PHB (Prohibitin), Homo sapiens

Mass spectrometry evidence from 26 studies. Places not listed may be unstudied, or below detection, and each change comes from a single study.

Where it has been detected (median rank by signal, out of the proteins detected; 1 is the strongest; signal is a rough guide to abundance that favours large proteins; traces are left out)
- ReN-derived astrocytes — no. 82 of 2300 (1 study)
- Caki-1 cells — no. 88 of 2200 (1 study)
- brain microvascular endothelial cells — no. 160 of 4900 (3 studies, 150 to 190)
- HEK293T cells (Homo sapiens with Human immunodeficiency virus 2) — no. 70 of 820 (1 study)
- CHME3 cells — no. 150 of 3800 (1 study)
- 786-O cells — no. 130 of 1600 (1 study)
- iris — no. 220 of 2800 (1 study)
- HEK293T cells (Homo sapiens with Human immunodeficiency virus 1) — no. 150 of 800 (1 study)
- liver microtissues — no. 210 of 1300 (1 study)
- HCA2 fibroblasts — no. 260 of 2000 (1 study)
- HGEK-16 gingival keratinocytes (Homo sapiens with Aggregatibacter aphrophilus with Aggregatibacter actinomycetemcomitans) — no. 360 of 3300 (1 study)
- HGEK-16 gingival keratinocytes (Homo sapiens with Aggregatibacter actinomycetemcomitans) — no. 360 of 3300 (1 study)
- HGEK-16 gingival keratinocytes (Homo sapiens with Aggregatibacter aphrophilus) — no. 360 of 3300 (1 study)
- HGEK-16 gingival keratinocytes — no. 360 of 3100 (1 study)
- NALM-6 cells — no. 700 of 8100 (1 study)
- ACH-3P cells — no. 430 of 2600 (1 study)
- hTERT-BJ-5ta fibroblasts — no. 420 of 2300 (1 study)
- gingiva — no. 380 of 1400 (1 study)
- LM2 cells — no. 960 of 7400 (1 study)
- semen — no. 690 of 1800 (1 study)
- mitral valve — no. 500 of 780 (1 study)
- craniopharyngioma — no. 1900 of 5300 (1 study)
- coronary artery smooth muscle cells — no. 2400 of 3800 (1 study)

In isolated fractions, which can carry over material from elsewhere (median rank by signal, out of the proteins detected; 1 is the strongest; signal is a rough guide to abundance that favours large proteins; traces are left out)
- HCT116 cells, membranes — no. 13 of 2400 (1 study)
- kidney tubulointerstitium, cellular fraction — no. 31 of 2000 (1 study)
- brain microvascular endothelial cells, extracellular vesicles — no. 170 of 2900 (1 study)
- HIPEC cells, extracellular vesicles — no. 240 of 2200 (1 study)
- HIPEC cells, extracellular vesicles (Homo sapiens with Human betaherpesvirus 5) — no. 450 of 2300 (1 study)

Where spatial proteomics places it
- mitochondrion — NCI-H1568 cells, NCI-H1975 cells, NCI-H2009 cells, NCI-H727 cells

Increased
- 50 µM morphine (24 h) vs untreated, in extracellular vesicles released by primary human brain microvascular endothelial cells grown in culture: 1.7-fold (n=3)
- day 59 duct-like organoids vs day 13 pancreatic progenitors, in pancreatic cells differentiated in vitro from human embryonic stem cell line HUES8: 1.4-fold (n=3)

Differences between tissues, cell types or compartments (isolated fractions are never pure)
- blood vessels vs alveoli, in laser-microdissected formalin-fixed paraffin-embedded lung sections from people with idiopathic pulmonary fibrosis: 1.7-fold lower (n=3)